# DEAD-box ATP-dependent RNA helicase 9, mitochondrial (RH9) in Arabidopsis thaliana

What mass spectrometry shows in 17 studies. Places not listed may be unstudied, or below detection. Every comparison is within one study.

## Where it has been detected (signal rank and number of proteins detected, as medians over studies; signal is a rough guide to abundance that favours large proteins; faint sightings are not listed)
- mature pollen | no. 460 of 3700 (1 study)
- embryo | no. 660 of 1900 (1 study)
- cell suspension culture | no. 1200 of 4800 (1 study)
- cultured cells | no. 2000 of 3500 (3 studies, 820 to 2200)
- root | no. 2800 of 6200 (4 studies, 2500 to 3300)
- whole plant | no. 7000 of 10000 (1 study)

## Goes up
- Arabidopsis thaliana suspension cell cultures | phosphate vs phosphate-starved | 6.1x (n=4)
- Arabidopsis thaliana suspension cell cultures | phosphite vs phosphate-starved | 5.3x (n=4)
- leaves of mature rosette of Arabidopsis thaliana | ciaf1-1 mutant vs wild type Col-0 | 1.8x (n=2)
- seedlings of Arabidopsis thaliana Col-0 | 150 mM NaCl for 2 days vs untreated, in Col-0 | 2.7x (n=3)

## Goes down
- Arabidopsis thaliana cell suspension cultures | light-grown vs dark-grown | 1.6x (n=4)
- Arabidopsis thaliana plants | carbon starvation vs control with carbon, in atg5 knockout | quantified only in atg5 control (n=4)

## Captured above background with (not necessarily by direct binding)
- anti-GFP pull-downs from nuclear extracts of induced inflorescences of Arabidopsis thaliana pSPL:SPL-GFP pAP1:AP1-GR ap1 cal plants at 9 days after induction vs nuclear extracts of induced inflorescences of Arabidopsis thaliana pSPL:SPL-GFP pAP1:AP1-GR ap1 cal plants at 9 days after induction | SPL-GFP anti-GFP pull-down vs input | 6.8x (n=4)
- anti-HA pull-downs from mitochondria purified from Arabidopsis thaliana | mtIF3-HA pull-down vs wild-type control pull-down | 4.2x (n=2)
- anti-GFP pull-downs from Arabidopsis thaliana seedlings | GFP-AGO1 pull-down vs Col-0 (no GFP) control pull-down, both after 1 h at 37°C | 12x (n=4)